== I79_000611 – Protein phosphatase inhibitor 2, Cricetulus griseus [G3GSJ6] ==

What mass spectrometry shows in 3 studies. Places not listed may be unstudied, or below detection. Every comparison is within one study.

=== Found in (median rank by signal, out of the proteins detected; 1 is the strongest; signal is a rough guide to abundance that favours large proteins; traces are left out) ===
- CHO-K1 cells	no. 1900 of 3000 (1 study)

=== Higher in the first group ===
- Chinese hamster ovary CHO-K1 cells; ArtB subunit (7.25 µg/ml, 4 h) vs buffer: 1.7× (n=4)

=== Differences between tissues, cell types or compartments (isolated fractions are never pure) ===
- Cricetulus griseus CHO-K1 cells; small extracellular vesicles vs soluble host cell protein, late death phase: quantified only in HCP late death (n=2)